# Proximity partners of the FOXI1 transcription factor in human 293T cells (TurboID)

FOXI1 is a forkhead transcription factor. Here it was tagged with the biotin ligase TurboID and expressed in human 293T cells, so that nearby proteins became biotinylated and could be captured on streptavidin. The captured proteins were compared with those from cells expressing TurboID alone. The study identifies FOXI1 as a regulator of Wnt/β-catenin signalling and asks which transcription cofactors it recruits.

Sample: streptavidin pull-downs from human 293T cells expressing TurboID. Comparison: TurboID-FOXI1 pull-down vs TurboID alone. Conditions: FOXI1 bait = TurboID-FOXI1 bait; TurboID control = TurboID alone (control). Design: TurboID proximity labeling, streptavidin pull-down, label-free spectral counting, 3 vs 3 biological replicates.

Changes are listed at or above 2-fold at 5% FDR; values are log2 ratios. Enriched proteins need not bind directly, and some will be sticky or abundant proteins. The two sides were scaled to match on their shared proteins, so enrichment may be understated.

Of 2406 proteins compared, 89 were enriched.

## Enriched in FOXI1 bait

| gene | protein name | log2 ratio | same direction in | q |
| --- | --- | --- | --- | --- |
| SPEN | Msx2-interacting protein | +4.7 | 3/3 | 0.007 |
| BPTF | Nucleosome-remodeling factor subunit BPTF | +3.9 | 3/3 | 0.007 |
| ARID1A | AT-rich interactive domain-containing protein 1A | +3.5 | 3/3 | 0.005 |
| CHAMP1 | Chromosome alignment-maintaining phosphoprotein 1 | +3.5 | 3/3 | 0.01 |
| UBR5 | E3 ubiquitin-protein ligase UBR5 | +3.5 | 3/3 | 0.01 |
| SMARCA4 | SWI/SNF-related matrix-associated actin-dependent regulator of chromatin subfamily A member 4 | +3.5 | 3/3 | 0.005 |
| DIDO1 | Death-inducer obliterator 1 | +3.3 | 3/3 | 0.005 |
| KNOP1 | Lysine-rich nucleolar protein 1 | +3.1 | 3/3 | 0.03 |
| CPSF1 | Cleavage and polyadenylation specificity factor subunit 1 | +3.1 | 3/3 | 0.02 |
| NIPBL | Nipped-B-like protein | +3.0 | 3/3 | 0.03 |
| KDM3B | Lysine-specific demethylase 3B | +3.0 | 3/3 | 0.006 |
| EP300 | Histone acetyltransferase p300 | +2.9 | 3/3 | 0.03 |
| SCAF11 | Protein SCAF11 | +2.9 | 3/3 | 0.02 |
| PPHLN1 | Periphilin-1 | +2.9 | 3/3 | 0.04 |
| CHAF1A | Chromatin assembly factor 1 subunit A | +2.9 | 3/3 | 0.01 |
| STRBP | Spermatid perinuclear RNA-binding protein | +2.9 | 3/3 | 0.04 |
| RBM17 | Splicing factor 45 | +2.9 | 3/3 | 0.006 |
| MGA | MAX gene-associated protein | +2.9 | 3/3 | 0.05 |
| RPRD2 | Regulation of nuclear pre-mRNA domain-containing protein 2 | +2.9 | 3/3 | 0.01 |
| SHTN1 | Shootin-1 | +2.8 | 3/3 | 0.02 |
| WIZ | Protein Wiz | +2.8 | 3/3 | 0.01 |
| NUMA1 | Nuclear mitotic apparatus protein 1 | +2.7 | 3/3 | 0.02 |
| SMARCC2 | SWI/SNF complex subunit SMARCC2 | +2.7 | 3/3 | 0.02 |
| BRD4 | Bromodomain-containing protein 4 | +2.7 | 3/3 | 0.008 |
| SMARCC1 | SWI/SNF complex subunit SMARCC1 | +2.6 | 3/3 | 0.03 |
| RBBP6 | E3 ubiquitin-protein ligase RBBP6 | +2.6 | 3/3 | 0.02 |
| CDK12 | Cyclin-dependent kinase 12 | +2.6 | 3/3 | 0.02 |
| RANBP2 | E3 SUMO-protein ligase RanBP2 | +2.6 | 3/3 | 0.004 |
| RNF40 | E3 ubiquitin-protein ligase BRE1B | +2.6 | 3/3 | 0.005 |
| SON | Protein SON | +2.5 | 3/3 | 0.007 |
| GTF2I | General transcription factor II-I | +2.5 | 3/3 | 0.004 |
| KIF23 | Kinesin-like protein KIF23 | +2.4 | 3/3 | 0.03 |
| PAF1 | RNA polymerase II-associated factor 1 homolog | +2.3 | 3/3 | 0.05 |
| PRRC2B | Protein PRRC2B | +2.3 | 3/3 | 0.02 |
| RAD54L2 | Helicase ARIP4 | +2.3 | 3/3 | 0.05 |
| MKI67 | Proliferation marker protein Ki-67 | +2.3 | 3/3 | 0.002 |
| KIF4A | Chromosome-associated kinesin KIF4A | +2.3 | 3/3 | 0.01 |
| RBM4 | RNA-binding protein 4 | +2.3 | 3/3 | 0.03 |
| AKAP8 | A-kinase anchor protein 8 | +2.2 | 3/3 | 0.02 |
| ARID3B | AT-rich interactive domain-containing protein 3B | +2.2 | 3/3 | 0.04 |
| SUGP2 | SURP and G-patch domain-containing protein 2 | +2.2 | 3/3 | 0.01 |
| PRPF8 | Pre-mRNA-processing-splicing factor 8 | +2.1 | 3/3 | 0.05 |
| ZNF638 | Zinc finger protein 638 | +2.1 | 3/3 | 0.007 |
| RBM25 | RNA-binding protein 25 | +2.1 | 3/3 | 0.02 |
| TRIP12 | E3 ubiquitin-protein ligase TRIP12 | +2.0 | 3/3 | 0.05 |
| OGT | UDP-N-acetylglucosamine--peptide N-acetylglucosaminyltransferase 110 kDa subunit | +2.0 | 3/3 | 0.05 |
| GPATCH4 | G patch domain-containing protein 4 | +1.9 | 3/3 | 0.05 |
| U2SURP | U2 snRNP-associated SURP motif-containing protein | +1.9 | 3/3 | 0.01 |
| ZFR | Zinc finger RNA-binding protein | +1.9 | 3/3 | 0.03 |
| POGZ | Pogo transposable element with ZNF domain | +1.9 | 3/3 | 0.05 |
| RNF20 | E3 ubiquitin-protein ligase BRE1A | +1.8 | 3/3 | 0.01 |
| PHF3 | PHD finger protein 3 | +1.8 | 3/3 | 0.04 |
| CDC5L | Cell division cycle 5-like protein | +1.7 | 3/3 | 0.01 |
| HCFC1 | Host cell factor 1 | +1.7 | 3/3 | 0.02 |
| CHD4 | Chromodomain-helicase-DNA-binding protein 4 | +1.7 | 3/3 | 0.009 |
| PRRC2A | Protein PRRC2A | +1.7 | 3/3 | 0.01 |
| ACIN1 | Apoptotic chromatin condensation inducer in the nucleus | +1.7 | 3/3 | 0.03 |
| SF3A1 | Splicing factor 3A subunit 1 | +1.7 | 3/3 | 0.02 |
| PRRC2C | Protein PRRC2C | +1.6 | 3/3 | 0.02 |
| SMARCA5 | SWI/SNF-related matrix-associated actin-dependent regulator of chromatin subfamily A member 5 | +1.6 | 3/3 | 0.03 |
| YLPM1 | YLP motif-containing protein 1 | +1.6 | 3/3 | 0.03 |
| MDC1 | Mediator of DNA damage checkpoint protein 1 | +1.6 | 3/3 | 0.01 |
| TCERG1 | Transcription elongation regulator 1 | +1.6 | 3/3 | 0.02 |
| ANKHD1 | Ankyrin repeat and KH domain-containing protein 1 | +1.6 | 3/3 | 0.02 |
| CHERP | Calcium homeostasis endoplasmic reticulum protein | +1.4 | 3/3 | 0.02 |
| NUP214 | Nuclear pore complex protein Nup214 | +1.4 | 3/3 | 0.05 |
| ZC3H14 | Zinc finger CCCH domain-containing protein 14 | +1.4 | 3/3 | 0.05 |
| NUP153 | Nuclear pore complex protein Nup153 | +1.3 | 3/3 | 0.02 |
| GATAD2A | Transcriptional repressor p66-alpha | +1.3 | 3/3 | 0.05 |
| SART1 | U4/U6.U5 tri-snRNP-associated protein 1 | +1.2 | 3/3 | 0.05 |
| CCAR2 | Cell cycle and apoptosis regulator protein 2 | +1.2 | 3/3 | 0.04 |
| DDX46 | Probable ATP-dependent RNA helicase DDX46 | +1.1 | 3/3 | 0.02 |
| ATXN2L | Ataxin-2-like protein | +1.1 | 3/3 | 0.04 |
| SF3B1 | Splicing factor 3B subunit 1 | +1.0 | 3/3 | 0.02 |
| SNRNP200 | U5 small nuclear ribonucleoprotein 200 kDa helicase | +1.0 | 3/3 | 0.05 |
| SRRM2 | Serine/arginine repetitive matrix protein 2 | +1.0 | 3/3 | 0.03 |

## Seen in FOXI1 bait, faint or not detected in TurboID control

| gene name | protein name | replicates detected |
| --- | --- | --- |
| FOXI1 | Forkhead box protein I1 | 3/3 |
| KMT2A | Histone-lysine N-methyltransferase 2A | 3/3 |
| NSD1 | Histone-lysine N-methyltransferase, H3 lysine-36 specific | 3/3 |
| GPATCH8 | G patch domain-containing protein 8 | 3/3 |
| TASOR | Protein TASOR | 3/3 |
| CHD7 | Chromodomain-helicase-DNA-binding protein 7 | 3/3 |
| PCF11 | Pre-mRNA cleavage complex 2 protein Pcf11 | 3/3 |
| SCAF8 | SR-related and CTD-associated factor 8 | 3/3 |
| ZMYM2 | Zinc finger MYM-type protein 2 | 3/3 |
| TPR | Nucleoprotein TPR | 3/3 |
| BEND3 | BEN domain-containing protein 3 | 3/3 |
| SRCAP | Helicase SRCAP | 3/3 |
| FNBP4 | Formin-binding protein 4 | 3/3 |

SPEN, a transcriptional corepressor, tops the list. It is joined by SWI/SNF remodeller subunits (ARID1A, SMARCA4, SMARCC1, SMARCC2), BPTF, EP300 and BRD4. The histone methyltransferases KMT2A and NSD1 and the remodeller CHD7 are detected only with the bait, which points to a neighbourhood rich in chromatin-modifying and transcriptional coactivator complexes.